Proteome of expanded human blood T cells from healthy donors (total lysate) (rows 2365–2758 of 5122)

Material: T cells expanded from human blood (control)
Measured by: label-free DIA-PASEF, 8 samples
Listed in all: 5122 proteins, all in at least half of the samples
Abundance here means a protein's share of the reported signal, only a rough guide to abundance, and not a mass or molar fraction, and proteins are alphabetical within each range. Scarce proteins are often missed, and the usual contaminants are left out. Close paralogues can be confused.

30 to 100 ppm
symbol	accession
AARS2	Q5JTZ9
ABCB7	O75027
ABCF3	Q9NUQ8
ABHD12	Q8N2K0
ABRAXAS2	Q15018
ACBD3	Q9H3P7
ACOT8	O14734
ADGRE5	P48960
AFG2A	Q8NB90
AGFG1	P52594
AGL	P35573
AGPAT3	Q9NRZ7
AHCYL2	Q96HN2
AK6	Q9Y3D8
AKAP13	Q12802
AKT1	P31749
ALDH3A2	P51648
ALG5	Q9Y673
ALG6	Q9Y672
ALKBH5	Q6P6C2
ANKFY1	Q9P2R3
AP1S1	P61966
AP3S1	Q92572
APPL1	Q9UKG1
ARAF	P10398
ARFGEF1	Q9Y6D6
ARHGAP18	Q8N392
ARHGEF12	Q9NZN5
ARHGEF18	Q6ZSZ5
ARID2	Q68CP9
ARIH1	Q9Y4X5
ARL2	P36404
ARL3	P36405
ARMC1	Q9NVT9
ARRB1	P49407
ATAD1	Q8NBU5
ATL2	Q8NHH9
ATP13A1	Q9HD20
ATP6AP1	Q15904
ATP6V0D1	P61421
ATP6V1H	Q9UI12
ATXN10	Q9UBB4
AURKB	Q96GD4
BAZ1B	Q9UIG0
BCL2L1	Q07817
BDH2	Q9BUT1
C11orf54	Q9H0W9
C2CD5	Q86YS7
CAMK4	Q16566
CARD11	Q9BXL7
CASP8	Q14790
CC2D1A	Q6P1N0
CC2D1B	Q5T0F9
CCDC12	Q8WUD4
CCDC167	Q9P0B6
CCDC6	Q16204
CCDC93	Q567U6
CD2AP	Q9Y5K6
CD55	P08174
CD81	P60033
CDC40	O60508
CDK5	Q00535
CEPT1	Q9Y6K0
CHP1	Q99653
CIB1	Q99828
CISD2	Q8N5K1
CMTR1	Q8N1G2
CNOT3	O75175
COA3	Q9Y2R0
COLGALT1	Q8NBJ5
COMMD5	Q9GZQ3
CORO1C	Q9ULV4
CPSF1	Q10570
CSNK1A1	P48729
CTBS	Q01459
CTR9	Q6PD62
CUTC	Q9NTM9
DAP3	P51398
DBR1	Q9UK59
DCAF1	Q9Y4B6
DCTN4	Q9UJW0
DCTN5	Q9BTE1
DCUN1D1	Q96GG9
DDI2	Q5TDH0
DDX18	Q9NVP1
DDX60	Q8IY21
DENND2D	Q9H6A0
DERPC	P0CG12
DHX16	O60231
DHX29	Q7Z478
DHX30	Q7L2E3
DHX38	Q92620
DNAAF10	Q96MX6
DNAJC13	O75165
DNAJC19	Q96DA6
DNAJC2	Q99543
DPYD	Q12882
DRG2	P55039
DTD1	Q8TEA8
DYNC1LI2	O43237
EDC3	Q96F86
EFL1	Q7Z2Z2
EGLN1	Q9GZT9
EIF2B3	Q9NR50
ELF1	P32519
ELMO2	Q96JJ3
ELOVL1	Q9BW60
ELP1	O95163
ELP2	Q6IA86
EMB	Q6PCB8
EML3	Q32P44
EPS15L1	Q9UBC2
ERAP2	Q6P179
ERI3	O43414
EXOC8	Q8IYI6
EXOSC2	Q13868
EXOSC4	Q9NPD3
EXOSC5	Q9NQT4
EXOSC6	Q5RKV6
EXOSC8	Q96B26
FAM114A2	Q9NRY5
FAM136A	Q96C01
FAM210A	Q96ND0
FBXL8	Q96CD0
FHIP2A	Q5W0V3
FHOD1	Q9Y613
FIS1	Q9Y3D6
FKBP15	Q5T1M5
FNTA	P49354
FTSJ3	Q8IY81
FUT8	Q9BYC5
FXN	Q16595
GABARAP	O95166
GALNT4	Q8N4A0
GATAD2B	Q8WXI9
GCLC	P48506
GEMIN5	Q8TEQ6
GLB1	P16278
GLUL	P15104
GMDS	O60547
GNL2	Q13823
GNL3	Q9BVP2
GOLGA3	Q08378
GOLGB1	Q14789
GPX1	P07203
GPX4	P36969
GRIPAP1	Q4V328
GSK3A	P49840
GSTM2	P28161
GTF3C2	Q8WUA4
HDAC2	Q92769
HDAC6	Q9UBN7
HDAC7	Q8WUI4
HELLS	Q9NRZ9
HLA-E	P13747
HMG20A	Q9NP66
HSPB1	P04792
HTT	P42858
HVCN1	Q96D96
IGF2R	P11717
IKBKB	O14920
IKBKE	Q14164
IL2RA	P01589
IMP4	Q96G21
IMPDH1	P20839
INF2	Q27J81
IRF9	Q00978
ITGA5	P08648
ITGB6	P18564
IWS1	Q96ST2
JAK1	P23458
KDM1A	O60341
KDM5C	P41229
KEAP1	Q14145
KIAA1143	Q96AT1
KIF11	P52732
KLC2	Q9H0B6
KPNA1	P52294
KPNA4	O00629
KRAS	P01116
KRR1	Q13601
L2HGDH	Q9H9P8
LACTB2	Q53H82
LAMTOR2	Q9Y2Q5
LARP4B	Q92615
LARS2	Q15031
LCLAT1	Q6UWP7
LEMD2	Q8NC56
LGALS7	P47929
LGALS8	O00214
LPCAT3	Q6P1A2
LRRC8C	Q8TDW0
LRRFIP2	Q9Y608
LSM3	P62310
LSS	P48449
LUC7L	Q9NQ29
LYAR	Q9NX58
LYPLAL1	Q5VWZ2
LYSMD2	Q8IV50
MAN1A1	P33908
MAPK8	P45983
MAPK9	P45984
MCCC2	Q9HCC0
MDP1	Q86V88
METAP2	P50579
MGAT1	P26572
MIEN1	Q9BRT3
MOB2	Q70IA6
MRE11	P49959
MRPL11	Q9Y3B7
MRPL17	Q9NRX2
MRPL18	Q9H0U6
MRPL23	Q16540
MRPL24	Q96A35
MRPS2	Q9Y399
MRPS24	Q96EL2
MRPS34	P82930
MRPS5	P82675
MTCH1	Q9NZJ7
MTM1	Q13496
MTX1	Q13505
MYO5C	Q9NQX4
NBEAL2	Q6ZNJ1
NCBP3	Q53F19
NCK2	O43639
NDRG3	Q9UGV2
NDUFA5	Q16718
NDUFAF2	Q8N183
NDUFB9	Q9Y6M9
NDUFS3	O75489
NDUFV2	P19404
NELFB	Q8WX92
NENF	Q9UMX5
NIP7	Q9Y221
NKRF	O15226
NLRP2	Q9NX02
NOP16	Q9Y3C1
NQO2	P16083
NRBP1	Q9UHY1
NRDC	O43847
NT5C2	P49902
NUP37	Q8NFH4
NUP62	P37198
OCIAD2	Q56VL3
PAM16	Q9Y3D7
PANK4	Q9NVE7
PARP4	Q9UKK3
PATL1	Q86TB9
PBK	Q96KB5
PBRM1	Q86U86
PCBD1	P61457
PCYT2	Q99447
PDHX	O00330
PDXDC1	Q6P996
PELP1	Q8IZL8
PHF6	Q8IWS0
PI4KA	P42356
PIGT	Q969N2
PITPNA	Q00169
PLBD2	Q8NHP8
PLCB2	Q00722
PLEK	P08567
PLSCR1	O15162
PMM2	O15305
PNPLA6	Q8IY17
POGLUT1	Q8NBL1
POGLUT2	Q6UW63
POGZ	Q7Z3K3
POLR1C	O15160
PPIP5K2	O43314
PPM1B	O75688
PPOX	P50336
PPP1R9B	Q96SB3
PPP3CC	P48454
PPP6R2	O75170
PRCP	P42785
PRP4K	Q13523
PSMG1	O95456
PSMG2	Q969U7
PSPH	P78330
PTPN9	P43378
PXN	P49023
PYCR2	Q96C36
RAB22A	Q9UL26
RAB3GAP1	Q15042
RAB3GAP2	Q9H2M9
RAB4B	P61018
RALA	P11233
RANBP9	Q96S59
RASA2	Q15283
RBBP9	O75884
RBM15	Q96T37
RBM26	Q5T8P6
RBM42	Q9BTD8
RETREG3	Q86VR2
RIOX1	Q9H6W3
RNASEH2A	O75792
RNF113A	O15541
RNF40	O75150
RNMT	O43148
RPAP3	Q9H6T3
RPL37	P61927
RRAGC	Q9HB90
RRP12	Q5JTH9
RRP1B	Q14684
SCRN2	Q96FV2
SCYL1	Q96KG9
SEC13	P55735
SEC23IP	Q9Y6Y8
SEC24B	O95487
SEPTIN8	Q92599
SETD3	Q86TU7
SGSH	P51688
SIGIRR	Q6IA17
SLC1A4	P43007
SLC25A10	Q9UBX3
SLC44A2	Q8IWA5
SLC4A1AP	Q9BWU0
SMG9	Q9H0W8
SMPD4	Q9NXE4
SNF8	Q96H20
SNUPN	O95149
SORL1	Q92673
SPAG9	O60271
SPOCK2	Q92563
SPOUT1	Q5T280
SPRYD4	Q8WW59
SPTLC2	O15270
SRPK1	Q96SB4
SSU72	Q9NP77
STAMBP	O95630
STAT2	P52630
STK17B	O94768
SUPV3L1	Q8IYB8
SYAP1	Q96A49
SYNE1	Q8NF91
TAB1	Q15750
TBL2	Q9Y4P3
TBRG4	Q969Z0
TBXAS1	P24557
TCAF2	A6NFQ2
TGOLN2	O43493
THEM6	Q8WUY1
THG1L	Q9NWX6
THOC2	Q8NI27
THOC3	Q96J01
TIGAR	Q9NQ88
TMBIM1	Q969X1
TMED1	Q13445
TMED2	Q15363
TMEM11	P17152
TMEM160	Q9NX00
TMEM205	Q6UW68
TMEM41B	Q5BJD5
TNPO3	Q9Y5L0
TOLLIP	Q9H0E2
TOMM34	Q15785
TOMM40	O96008
TOR1A	O14656
TOR1AIP2	Q8NFQ8
TPD52	P55327
TRAPPC2L	Q9UL33
TRIP12	Q14669
TSC22D4	Q9Y3Q8
TSPAN14	Q8NG11
TSR1	Q2NL82
TST	Q16762
TTC4	O95801
TUBG1	P23258
TUBGCP3	Q96CW5
TXNIP	Q9H3M7
TYK2	P29597
UBE3C	Q15386
UBR7	Q8N806
UCK2	Q9BZX2
UGDH	O60701
USP47	Q96K76
VAMP7	P51809
VPS18	Q9P253
VPS33A	Q96AX1
VPS45	Q9NRW7
VTN	P04004
WASH3P/WASH2P	C4AMC7
WASHC2A/WASHC2C	Q641Q2
WASHC5	Q12768
WDR5	P61964
XPC	Q01831
XRCC1	P18887
XRCC4	Q13426
XRN1	Q8IZH2
YLPM1	P49750
ZC3H4	Q9UPT8
ZC3HAV1L	Q96H79
ZW10	O43264